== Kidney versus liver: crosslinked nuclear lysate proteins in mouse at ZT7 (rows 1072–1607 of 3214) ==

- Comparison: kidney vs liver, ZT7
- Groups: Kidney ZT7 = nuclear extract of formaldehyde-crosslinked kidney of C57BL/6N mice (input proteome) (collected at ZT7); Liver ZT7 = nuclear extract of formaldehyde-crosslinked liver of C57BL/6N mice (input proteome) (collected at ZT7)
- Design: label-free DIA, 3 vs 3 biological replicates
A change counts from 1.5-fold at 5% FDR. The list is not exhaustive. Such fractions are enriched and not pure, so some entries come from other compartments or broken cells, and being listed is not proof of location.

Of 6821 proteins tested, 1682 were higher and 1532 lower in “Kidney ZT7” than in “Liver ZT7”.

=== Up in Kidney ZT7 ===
Gene name,Factor,Replicates agreeing
Rhoc,4.1x,3/3
Fkbp1a,4.1x,3/3
Ndufb5,4.1x,3/3
Golph3l,4.1x,3/3
Ift22,4.1x,3/3
Cmpk2,4.1x,3/3
Pakap,4.1x,3/3
Acp6,4.1x,3/3
Tns1,4.1x,3/3
Slc22a2,4.1x,3/3
Mcee,4.1x,3/3
Uaca,4x,3/3
Nfu1,4x,3/3
Sirpa,4x,3/3
Pdha1,4x,3/3
Cox6b1,4x,3/3
Hemk2,4x,3/3
Mdh2,4x,3/3
Sptbn1,4x,3/3
Lyrm7,4x,3/3
Sod2,4x,3/3
Atp6v0d1,4x,3/3
Dcn,4x,3/3
Pck2,4x,3/3
Glod4,3.9x,3/3
Flna,3.9x,3/3
Pafah1b3,3.9x,3/3
Krt20,3.9x,3/3
Upp1,3.9x,3/3
Pter,3.9x,3/3
Lsp1,3.9x,3/3
Akap12,3.9x,3/3
Cyb5r1,3.9x,3/3
Csad,3.9x,3/3
Lamtor3,3.9x,3/3
Tpm4,3.9x,3/3
Actn2,3.9x,2/2
Hspg2,3.9x,3/3
Tgfb1i1,3.9x,3/3
Ndufs1,3.9x,3/3
Ndufa10,3.9x,3/3
Abca9,3.9x,3/3
Hdhd2,3.8x,3/3
Gga2,3.8x,3/3
Blvra,3.8x,3/3
Ndufs2,3.8x,3/3
Sntb2,3.8x,3/3
Glg1,3.8x,3/3
Syne2,3.8x,3/3
Plekha7,3.8x,3/3
Pgam1,3.8x,3/3
Bgn,3.8x,3/3
Txnrd3,3.8x,3/3
Arl3,3.8x,3/3
Auh,3.8x,3/3
Cox4i1,3.8x,3/3
Sfxn3,3.8x,3/3
Anks3,3.8x,3/3
Idh2,3.8x,3/3
Vegfa,3.7x,3/3
Clic4,3.7x,3/3
Nherf2,3.7x,3/3
Mgst3,3.7x,3/3
Hsbp1,3.7x,3/3
Arhgef17,3.7x,3/3
Alb,3.7x,3/3
Msi2,3.7x,3/3
Mcur1,3.7x,3/3
Ivd,3.7x,3/3
Anxa2,3.7x,3/3
Rufy2,3.7x,3/3
Idh3g,3.7x,3/3
Slc27a1,3.7x,3/3
Abcg2,3.7x,3/3
Crtap,3.7x,3/3
Nudt4,3.7x,3/3
Ccser2,3.7x,3/3
Atp5pd,3.7x,3/3
Cnnm4,3.7x,3/3
Cox7a2,3.6x,3/3
Clic3,3.6x,3/3
Atp5f1d,3.6x,3/3
Lrch4,3.6x,3/3
Acot13,3.6x,3/3
Tmem9b,3.6x,3/3
Tdrp,3.6x,3/3
Myo5b,3.6x,3/3
Rbm3,3.6x,3/3
Ndrg3,3.6x,3/3
Rcn2,3.6x,3/3
Col1a2,3.6x,3/3
Src,3.5x,3/3
Chchd3,3.5x,3/3
Rtkn,3.5x,3/3
Ywhaq,3.5x,3/3
Uqcrc1,3.5x,3/3
Anxa5,3.5x,3/3
Mapre2,3.5x,3/3
Crk,3.5x,3/3
Zfyve16,3.5x,3/3
Uqcrc2,3.5x,3/3
Lrba,3.5x,3/3
Sh3kbp1,3.5x,3/3
Rab11fip2,3.5x,3/3
Tmem9,3.5x,3/3
Ahnak,3.5x,3/3
Ighm,3.4x,3/3
Unc119b,3.4x,3/3
Tmem176b,3.4x,3/3
Sri,3.4x,3/3
Rnf181,3.4x,3/3
Vdac2,3.4x,3/3
Mpi,3.4x,3/3
Trip6,3.4x,3/3
Lum,3.4x,3/3
Lamtor4,3.4x,3/3
Irag1,3.4x,3/3
Blmh,3.4x,3/3
Mug2,3.4x,3/3
Npepps,3.4x,3/3
Fahd1,3.4x,3/3
Stmn1,3.4x,3/3
Pptc7,3.4x,3/3
H2-Ab1,3.4x,3/3
Uqcrfs1,3.4x,3/3
Tomm5,3.4x,3/3
Arl2,3.4x,3/3
Lpl,3.4x,3/3
Atp5po,3.4x,3/3
Fmo2,3.4x,3/3
Vasp,3.3x,3/3
Tinagl1,3.3x,3/3
Txndc17,3.3x,3/3
Lyrm4,3.3x,3/3
Samd9l,3.3x,3/3
Ccdc91,3.3x,3/3
Dlat,3.3x,3/3
Fam89b,3.3x,3/3
Anp32e,3.3x,3/3
Rufy3,3.3x,3/3
Arhgap32,3.3x,3/3
Ndufv1,3.3x,3/3
Dpysl3,3.3x,3/3
Anxa1,3.3x,3/3
Enpep,3.3x,3/3
Uqcr10,3.3x,3/3
Rala,3.3x,3/3
Vcam1,3.3x,3/3
Abhd10,3.3x,3/3
Itgb1,3.3x,3/3
Cux1,3.3x,3/3
Rab17,3.3x,3/3
Adhfe1,3.3x,3/3
Itgav,3.3x,3/3
Nck2,3.3x,3/3
Crat,3.3x,3/3
Ighg3,3.3x,3/3
Tpgs1,3.3x,3/3
Mterf2,3.3x,3/3
Mcpt4,3.3x,3/3
Mtco2,3.3x,3/3
Cirbp,3.2x,3/3
Atp5me,3.2x,3/3
Phactr2,3.2x,3/3
Ggact,3.2x,3/3
Rab3il1,3.2x,3/3
0610009B22Rik,3.2x,3/3
Cdh1,3.2x,3/3
Xpnpep1,3.2x,3/3
Atp5pf,3.2x,3/3
Apoa1,3.2x,3/3
Idh3b,3.2x,3/3
Aldh6a1,3.2x,3/3
Pfdn1,3.2x,3/3
Wars2,3.2x,3/3
Mien1,3.2x,3/3
Rad23a,3.2x,3/3
Rdh13,3.2x,3/3
Ppp1r9b,3.2x,3/3
Tbc1d10a,3.2x,3/3
Macroh2a2,3.2x,3/3
Atp5mg,3.2x,3/3
Cd36,3.2x,3/3
Ndufaf7,3.2x,3/3
Nap1l1,3.2x,3/3
Uros,3.2x,3/3
Ube2v2,3.2x,3/3
Ncbp2as2,3.1x,3/3
Dglucy,3.1x,3/3
Cygb,3.1x,3/3
Eps8,3.1x,3/3
Flnc,3.1x,3/3
Uchl3,3.1x,3/3
Ndufb3,3.1x,3/3
Tom1l2,3.1x,3/3
Mtatp8,3.1x,3/3
Ank2,3.1x,3/3
Lactb2,3.1x,3/3
Prdx3,3.1x,3/3
Atp23,3.1x,3/3
Cox5a,3.1x,3/3
Ndufc2,3.1x,3/3
Ndufaf5,3.1x,3/3
Plpp1,3.1x,3/3
Gimap4,3.1x,3/3
Fkbp7,3.1x,3/3
Mylk,3.1x,3/3
Itm2b,3.1x,3/3
Lpp,3.1x,3/3
Mcam,3.1x,3/3
Ethe1,3.1x,3/3
Ube2v1,3x,3/3
Rab11b,3x,3/3
Iqgap1,3x,3/3
Rangrf,3x,3/3
Slc25a51,3x,3/3
Chmp4b,3x,3/3
Timm9,3x,3/3
Snx3,3x,3/3
Bcl7a,3x,3/3
Pdzd11,3x,3/3
Tfg,3x,3/3
Atp6ap2,3x,3/3
Cpd,3x,3/3
Gipc1,3x,3/3
Stx6,3x,3/3
Ppp1r9a,3x,3/3
Acyp1,3x,3/3
Ano6,3x,3/3
Pepd,3x,3/3
Akr7a2,3x,3/3
Cgnl1,3x,3/3
Khk,3x,3/3
Ptprk,3x,3/3
Abr,3x,3/3
Zyx,3x,3/3
Chmp1a,3x,3/3
Coq4,3x,3/3
Tpm3,3x,3/3
Tax1bp3,2.9x,3/3
Zfp36l2,2.9x,3/3
Adprh,2.9x,3/3
Card19,2.9x,3/3
Ogdh,2.9x,3/3
Tpmt,2.9x,3/3
Cox7b,2.9x,3/3
Slit2,2.9x,3/3
Ciapin1,2.9x,3/3
Tpm1,2.9x,3/3
Cox20,2.9x,3/3
Timm10,2.9x,3/3
Tomm6,2.9x,3/3
Klhdc7a,2.9x,3/3
Vamp8,2.9x,3/3
Impa1,2.9x,3/3
Mtx3,2.9x,3/3
Nt5c3b,2.9x,3/3
Myo19,2.9x,3/3
C9,2.9x,3/3
Tax1bp1,2.9x,3/3
Ppp1r12a,2.9x,3/3
Robo4,2.9x,3/3
Ptpa,2.9x,3/3
Wbp2,2.9x,3/3
Abca3,2.9x,3/3
Vps4a,2.9x,3/3
Dcps,2.9x,3/3
Arhgdib,2.9x,3/3

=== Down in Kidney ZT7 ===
Gene name,Factor,Replicates agreeing
Taok3,3.7x,3/3
Stab1,3.7x,3/3
Fan1,3.7x,3/3
Abcc2,3.7x,3/3
Spcs2,3.7x,3/3
Rapgef4,3.7x,2/2
Rpl35a,3.6x,3/3
Ttc36,3.6x,3/3
Ces2e,3.6x,3/3
Rps6,3.6x,3/3
Cyb5r3,3.6x,3/3
Tmem30a,3.6x,3/3
Surf4,3.6x,3/3
Adcy8,3.6x,2/2
Ifit1,3.6x,3/3
Vars1,3.6x,3/3
Cideb,3.6x,3/3
Znf618,3.6x,3/3
Rpl3,3.6x,3/3
Rps15a,3.6x,3/3
Fabp5,3.6x,3/3
Gldc,3.6x,3/3
Tdrd7,3.6x,3/3
Upb1,3.6x,3/3
Rpl24,3.6x,3/3
Rpl27,3.6x,3/3
Galt,3.5x,3/3
Sdf2l1,3.5x,3/3
Rpl10a,3.5x,3/3
Slc25a15,3.5x,3/3
Rpl6,3.5x,3/3
Eef1g,3.5x,3/3
Rps26,3.5x,3/3
Prxl2c,3.5x,3/3
Ksr1,3.5x,3/3
Rusf1,3.5x,3/3
Fndc3a,3.5x,3/3
Golim4,3.5x,3/3
Tppp,3.4x,3/3
Nr1d1,3.4x,3/3
Rps4x,3.4x,3/3
Faah,3.4x,2/2
Spcs1,3.4x,3/3
Sardh,3.4x,3/3
Dap,3.4x,3/3
Rnf213,3.4x,3/3
Sec24a,3.4x,3/3
Yipf5,3.4x,3/3
Rgn,3.4x,2/2
Mocos,3.4x,3/3
Pdlim1,3.4x,3/3
Lman1,3.4x,3/3
Als2cl,3.4x,3/3
Slc26a1,3.4x,3/3
Ctif,3.4x,3/3
Rpl7,3.4x,3/3
Acaa2,3.4x,3/3
Coq8a,3.4x,3/3
Arhgap45,3.4x,3/3
Cgn,3.4x,3/3
Slc22a28,3.4x,3/3
Gp1bb,3.4x,3/3
Dhcr24,3.4x,3/3
Derl1,3.3x,3/3
Hm13,3.3x,3/3
Fitm2,3.3x,2/2
Atl3,3.3x,3/3
Ttc39b,3.3x,2/2
Oas1a,3.3x,3/3
Tmco1,3.3x,3/3
Atad2,3.3x,2/2
Acly,3.3x,3/3
Ric1,3.3x,2/2
Pcyt2,3.3x,3/3
Cpne3,3.3x,3/3
Rpl22l1,3.3x,3/3
Heatr6,3.3x,2/2
Rps2,3.3x,3/3
Kctd9,3.3x,3/3
Acsl6,3.3x,3/3
Rpl27a,3.3x,3/3
Dera,3.3x,3/3
Ufl1,3.3x,3/3
Trex1,3.3x,2/2
Arfgap2,3.3x,3/3
Inhca,3.3x,3/3
Axl,3.2x,3/3
Prps1,3.2x,3/3
Mov10,3.2x,3/3
Stard10,3.2x,3/3
Pf4,3.2x,3/3
Zfyve1,3.2x,3/3
Cpb2,3.2x,2/2
Lin7a,3.2x,3/3
Rpl21,3.2x,3/3
Tapt1,3.2x,3/3
Shmt1,3.2x,3/3
Smoc1,3.2x,3/3
Mup18/Mup6/Mup11,3.2x,3/3
Prg2,3.2x,2/2
Iyd,3.2x,3/3
Acbd5,3.2x,3/3
Gamt,3.2x,3/3
Mid1ip1,3.2x,3/3
Lpin2,3.2x,3/3
Rps13,3.2x,3/3
Rpl4,3.2x,3/3
Rpl19,3.2x,3/3
Cad,3.1x,3/3
Proser2,3.1x,2/2
Rpl37,3.1x,3/3
Plekhg2,3.1x,3/3
Slc37a4,3.1x,3/3
Dpm1,3.1x,3/3
Heatr3,3.1x,3/3
Msr1,3.1x,2/2
Rpl11,3.1x,3/3
Apc2,3.1x,3/3
Magix,3.1x,3/3
Notch1,3.1x,3/3
Noc4l,3.1x,2/2
Ifih1,3.1x,2/2
Lonp2,3.1x,3/3
Mib1,3.1x,3/3
Rpl8,3.1x,3/3
Fhip2a,3.1x,3/3
Uba7,3.1x,3/3
Nfxl1,3.1x,3/3
Trim21,3.1x,3/3
Eif2b1,3.1x,3/3
Adarb1,3.1x,3/3
Srbd1,3x,3/3
Atg7,3x,3/3
Wdr89,3x,3/3
Magi3,3x,3/3
Heatr1,3x,3/3
Abcb4,3x,2/2
Glud1,3x,3/3
Miga2,3x,3/3
Stk11ip,3x,3/3
Tbc1d24,3x,2/2
Alg11,3x,3/3
Rps7,3x,3/3
Ppip5k2,3x,2/2
Mif4gd,3x,3/3
Rack1,3x,3/3
Stim2,3x,3/3
Lss,3x,3/3
Cxadr,3x,3/3
Slc39a7,3x,3/3
Acsm1,3x,3/3
Nadk,3x,3/3
Dcaf11,3x,3/3
Pex11g,3x,3/3
Als2,2.9x,3/3
Stim1,2.9x,3/3
Mbl1,2.9x,3/3
Pa2g4,2.9x,3/3
Ascc3,2.9x,3/3
Tjp3,2.9x,3/3
Tapbp,2.9x,3/3
Rpl32,2.9x,3/3
Fbl,2.9x,3/3
Txndc15,2.9x,3/3
Ddx39a,2.9x,3/3
Nsdhl,2.9x,3/3
Pgam5,2.9x,3/3
Orm1,2.9x,2/2
Sgpl1,2.9x,3/3
Znf598,2.9x,3/3
Rab43,2.9x,3/3
Rpl36,2.9x,3/3
Epb41l4b,2.9x,2/2
Rpl23a,2.9x,3/3
Drg1,2.8x,3/3
Fbxo21,2.8x,2/2
Rpl38,2.8x,3/3
Fas,2.8x,2/2
Rps27,2.8x,3/3
Abcf3,2.8x,3/3
Gstp1,2.8x,3/3
Rpl17,2.8x,3/3
Creg1,2.8x,3/3
Mia3,2.8x,3/3
Ppbp,2.8x,3/3
Ttc13,2.8x,3/3
Sec62,2.8x,3/3
Rpl39,2.8x,3/3
Rpl29,2.8x,3/3
Plec,2.8x,3/3
Trps1,2.8x,3/3
C1ra,2.8x,2/2
Nsun5,2.8x,3/3
Nfib,2.8x,3/3
C8g,2.8x,3/3
S100a9,2.8x,3/3
Mlx,2.8x,3/3
Rpl10,2.8x,3/3
Foxl2,2.8x,3/3
Stat5b,2.8x,3/3
Dapk1,2.8x,3/3
Rps18,2.8x,3/3
Dennd5b,2.8x,2/2
Sec11a,2.8x,3/3
Tbl3,2.8x,3/3
Colgalt1,2.7x,3/3
Dimt1,2.7x,3/3
Klhdc4,2.7x,3/3
Pla2g6,2.7x,3/3
Pno1,2.7x,3/3
Wdtc1,2.7x,3/3
Preb,2.7x,3/3
Ppa1,2.7x,3/3
Pon2,2.7x,3/3
Rpl12,2.7x,3/3
Trim12c,2.7x,3/3
Usp54,2.7x,3/3
Dnpep,2.7x,3/3
Trim26,2.7x,3/3
Ptpmt1,2.7x,3/3
Plbd1,2.7x,3/3
Pias4,2.7x,3/3
Bri3bp,2.7x,2/2
Ddrgk1,2.7x,3/3
Cdh2,2.7x,3/3
Ampd2,2.7x,3/3
Rpp30,2.7x,3/3
Prmt9,2.7x,3/3
Rps28,2.7x,3/3
Qpctl,2.7x,3/3
Rplp0,2.7x,3/3
Pacsin3,2.7x,3/3
C1qc,2.7x,3/3
Tex2,2.7x,3/3
Ormdl2,2.7x,3/3
Ass1,2.7x,3/3
Gpat4,2.7x,2/2
Afmid,2.7x,3/3
Nop56,2.7x,3/3
Insr,2.7x,3/3
Sepsecs,2.7x,3/3
Cars1,2.7x,3/3
Ascc2,2.7x,3/3
C1s1,2.7x,3/3
Serping1,2.7x,3/3
Comt,2.6x,3/3
Ints7,2.6x,3/3
Utp15,2.6x,3/3
Mup1,2.6x,3/3
Zbtb16,2.6x,3/3
Dusp12,2.6x,3/3
Tgfbr2,2.6x,3/3
Cfap20,2.6x,2/2
Neb,2.6x,3/3
Ints8,2.6x,3/3
Pgghg,2.6x,3/3
Acss2,2.6x,3/3
Acsl4,2.6x,2/2
Plcg1,2.6x,3/3
Bckdhb,2.6x,3/3
Slc35e1,2.6x,3/3
Arf5,2.6x,3/3
Sec23a,2.6x,3/3
S100a13,2.6x,3/3
S100a8,2.6x,3/3
Usp33,2.6x,2/2
Trim41,2.6x,3/3
Whamm,2.6x,2/2